# Nudt8 – Mitochondrial coenzyme A diphosphatase NUDT8 in Mus musculus

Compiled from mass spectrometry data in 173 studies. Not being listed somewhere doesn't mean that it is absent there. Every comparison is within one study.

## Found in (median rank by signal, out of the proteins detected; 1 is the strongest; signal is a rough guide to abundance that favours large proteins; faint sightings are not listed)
- cardiomyocytes — rank 910 of 5500 (3 studies, 450 to 1500)
- peritoneal macrophages — rank 1100 of 6800 (1 study)
- right ventricle — rank 1300 of 4800 (4 studies, 1100 to 1500)
- heart — rank 1200 of 3800 (30 studies, middle half 900 to 1500)
- heart infarct border zone — rank 1000 of 2900 (1 study)
- left ventricle — rank 1300 of 4800 (5 studies, 1200 to 1400)
- heart left ventricle — rank 1500 of 4200 (3 studies, 1400 to 1500)
- KPK cells — rank 1400 of 3700 (1 study)
- soleus muscle — rank 1600 of 4900 (4 studies, 1400 to 2300)
- hepatocytes — rank 1700 of 5300 (4 studies, 940 to 2300)
- right atrium — rank 1800 of 5500 (2 studies, 1600 to 2000)
- left atrium — rank 1800 of 5300 (2 studies)
- MIN6 cells — rank 2300 of 8300 (1 study)
- MII oocytes — rank 1900 of 5200 (2 studies, 1400 to 2400)
- brown adipose tissue — rank 1800 of 4500 (8 studies, middle half 1700 to 2100)
- KP-1 cells — rank 1700 of 3600 (1 study)
- kidney tubules — rank 2100 of 6100 (2 studies, 2100 to 2200)
- skeletal muscle fibers — rank 1200 of 1800 (1 study)
- diaphragm — rank 2300 of 6100 (1 study)
- late 2-cell embryo — rank 2100 of 5200 (2 studies, 1900 to 2300)
- mini-oocytes — rank 2300 of 6000 (1 study)
- oocytes and preimplantation embryos — rank 1500 of 2600 (1 study)
- late 1-cell embryo — rank 2200 of 5200 (2 studies, 2100 to 2200)
- kidney — rank 2200 of 5500 (18 studies, middle half 1900 to 2800)
- primary hepatocytes — rank 2100 of 4900 (2 studies, 2100 to 2200)
- adipose tissue — rank 2500 of 6500 (1 study)
- muscle — rank 1900 of 3500 (1 study)
- full-grown oocytes — rank 2100 of 4200 (1 study)
- liver — rank 2500 of 5300 (59 studies, middle half 2000 to 3000)
- hepatoma cells — rank 3300 of 8600 (1 study)
- skeletal muscle — rank 2400 of 4600 (3 studies, 2200 to 4300)
- gonadal adipose tissue — rank 2900 of 6400 (1 study)
- pancreas — rank 3200 of 7400 (2 studies, 2900 to 3500)
- quadriceps muscle — rank 2600 of 4700 (2 studies, 2300 to 2900)
- marginal zone B cells — rank 2800 of 4900 (1 study)
- splenic marginal zone B cells — rank 2800 of 4900 (1 study)
- gastrocnemius muscle — rank 2800 of 4100 (3 studies, 2300 to 3100)
- Hepa 1-6 cells — rank 2900 of 4500 (1 study)
- hypothalamus — rank 3600 of 6800 (2 studies, 3100 to 4100)
- hippocampal neurons — rank 3900 of 8000 (1 study)
- colon epithelial cells — rank 3000 of 4700 (1 study)
- BV-2 cells — rank 4000 of 8100 (1 study)
- epididymal white adipose tissue — rank 3500 of 6200 (3 studies, 2400 to 5100)
- intestinal epithelial cells — rank 3800 of 7300 (1 study)
- splenic red pulp macrophages — rank 3600 of 6400 (1 study)
- liver-recruited macrophages — rank 3100 of 4600 (1 study)
- stomach — rank 4000 of 7400 (2 studies, 3500 to 4400)
- small cell lung cancer cells — rank 3700 of 5700 (1 study)
- B cells — rank 4400 of 7500 (1 study)
- embryonic fibroblasts — rank 4800 of 8900 (2 studies, 3700 to 6000)
- brain — rank 4500 of 7400 (3 studies, 2600 to 6400)
- hippocampus — rank 4900 of 8400 (1 study)
- gonadal white adipocytes — rank 4700 of 7600 (1 study)
- subcutaneous white adipose tissue — rank 4700 of 7100 (2 studies, 3800 to 5500)
- lung — rank 5000 of 7900 (1 study)
- brain endothelial cells — rank 4800 of 7200 (1 study)
- ovary — rank 5000 of 7900 (1 study)
- large intestine — rank 4900 of 7300 (1 study)
- CD8+ T cells — rank 5200 of 7900 (1 study)
- visceral adipose tissue — rank 5700 of 8700 (1 study)
- glomeruli — rank 6100 of 9700 (1 study)
- colon — rank 5800 of 8800 (3 studies, 1900 to 7000)
- subcutaneous adipose tissue — rank 5900 of 8700 (1 study)
- cerebral cortex — rank 5900 of 8600 (1 study)
- primary neurons — rank 6100 of 9200 (1 study)

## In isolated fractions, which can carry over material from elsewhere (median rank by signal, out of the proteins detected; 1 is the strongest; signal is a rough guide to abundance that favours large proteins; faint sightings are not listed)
- heart, mitochondria — rank 350 of 1700 (3 studies, 330 to 390)

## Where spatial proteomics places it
- mitochondrion — liver

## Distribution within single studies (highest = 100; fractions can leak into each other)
- late 2-cell embryo 100, 4-cell embryo 82, late 1-cell embryo 78, MII oocytes 69, down to 8-cell embryo 44
- kidney 100, liver 82, brain 32
- heart 100, kidney 61, liver 49, gonadal adipose tissue 24, down to spleen 8
- fractions of 4T1 cells: blebbisomes 100, motile vesicles 89, 2800 g pellet 74, large extracellular vesicles 16, down to small extracellular vesicles 2

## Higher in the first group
- in vitro activated cytotoxic T lymphocytes from mouse, maintained in IL-2 | Usp30 knockout vs wild type, both restimulated with anti-CD3 for 4.5 h | 15× (n=4)
- mouse embryonic fibroblasts and early iPSC colonies during reprogramming with Yamanaka factors | CYLD-deficient vs wild-type, day 4 of reprogramming | 2× (n=3)
- gastrocnemius muscle of adult male mice | COX10 knockout vs wild type | 6.8× (n=3)
- ultrapure mitochondria isolated from hearts of 11-week-old mice | Ssbp1 knockout vs control | 1.5× (n=5)
- ultrapure mitochondria isolated from hearts of 17-week-old mice | Ssbp1 knockout vs control | 1.8× (n=5)
- Percoll-purified mitochondria from hearts of mice | Polrmt knockout vs control | 1.8× (n=9)
- Percoll-purified mitochondria from hearts of mice | Tfam knockout vs control | 2× (n=2)
- Percoll-purified mitochondria from hearts of mice | Mterf4 knockout vs control | 1.5× (n=4)
- Percoll-purified mitochondria from hearts of mice | Lrpprc knockout vs control | 1.5× (n=3)
- Percoll-purified mitochondria from hearts of mice | Twnk knockout vs control | 1.9× (n=3)
- kidney of C57BL/6J mice | 4 weeks vs 1 week of age | 3.8× (n=10)
- mitochondria isolated from liver of adult C3H/HeJ mice | DEN-induced tumor vs saline-treated liver | 1.6× (n=8)
- liver of male C57BL/6 mice | NPLC0393 vs no NPLC0393, both with CCl4 | 1.5× (n=3)
- liver tissue of adult male C57BL/6N mice on a chow diet | IMT vs vehicle, both on a chow diet | 1.6× (n=3)
- liver tissue of adult male C57BL/6N mice on a high-fat diet | IMT vs vehicle, both on a high-fat diet | 1.9× (n=3)
- liver of mice | liver-specific Lonp1 knockout vs wild type | 2× (n=3)
- pancreatic islets of female mice | beta-cell Vps41 knockout vs floxed control | 2.4× (n=3)
- quadriceps muscle of young mice | voluntary wheel running vs sedentary, female mice at ZT16 | 1.7× (n=3)
- spleen of C57BL/6J mice | 4 weeks vs 1 week of age | 2× (n=10)
- subcutaneous white adipose tissue of male C57BL/6J mice | cold (5 °C) vs thermoneutral (30 °C), 3 weeks | 2.5× (n=5)

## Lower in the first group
- mouse oocytes and preimplantation embryos | 8-cell embryo vs 4-cell embryo | 1.8× (n=3)
- CD19+ B cells sorted from lymph nodes of adult C57BL/6 mice | LPS and IL-4 (24 h) vs naive | 1.8× (n=3)
- B cells purified from lymph nodes of adult C57BL/6 mice | anti-CD40 (40 h) vs naive | 2.2× (n=3)
- B cells purified from lymph nodes of adult C57BL/6 mice | anti-IgM (40 h) vs naive | 4.9× (n=3)
- B cells purified from lymph nodes of adult C57BL/6 mice | anti-IgM + anti-CD40 (40 h) vs naive | 6× (n=3)
- B cells purified from lymph nodes of adult C57BL/6 mice | anti-IgM + anti-CD40 + IL-4 (40 h) vs naive | 3.6× (n=3)
- cytoplasmic fraction of bone marrow cells from INR leukemic mice co-cultured with bone marrow endothelial cells | Compound 27 Elovl1 inhibitor (5 days) vs vehicle | 2.5× (n=3)
- interscapular brown adipose tissue of mice | high-fat diet vs normal chow diet | 1.5× (n=4)
- EpCAM+ colonic epithelial cells sorted from distal colon of C57BL/6 mice | wild-type C. rodentium-attached cells (6 dpi) vs uninfected | 1.3× (n=3)
- EpCAM+ colonic epithelial cells sorted from distal colon of C57BL/6 mice | CRM12 C. rodentium-attached cells (6 dpi) vs uninfected | 1.3× (n=3)
- mouse kidney medullary (KM) cells | ethanol vs untreated, in Bbs4 knockout cells | quantified only in Bbs4 KO untreated (n=3)
- liver of male C57BL/6 mice | CCl4 vs olive oil control | 1.5× (n=3)
- liver of mice | advanced NASH (fibrotic) vs normal | 1.6× (n=8)
- right ventricle of mice | Pkp2 conditional knockout vs control | 1.5× (n=5)
- subcutaneous white adipose tissue of adult male C57BL/6 mice | high-fat diet vs control diet | 1.9× (n=6)

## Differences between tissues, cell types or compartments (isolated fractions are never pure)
- extracellular vesicles from mouse 4T1 breast cancer cells | MoVes vs small EVs | 47× higher (n=3)
- extracellular vesicles from mouse 4T1 breast cancer cells | MoVes vs large EVs | 4.6× higher (n=3)
- Mus musculus | kidney vs brain | 3.1× higher (n=2)
- Mus musculus nuclear extract | kidney vs liver, ZT4 | 1.8× higher (n=3)
- Mus musculus nuclear extract | kidney vs liver, ZT7 | 2.1× higher (n=3)
- Mus musculus | liver vs brain | 2.5× higher (n=2)
- Mus musculus nuclear extract | lung vs liver, ZT10 | quantified only in Liver ZT10 (n=3)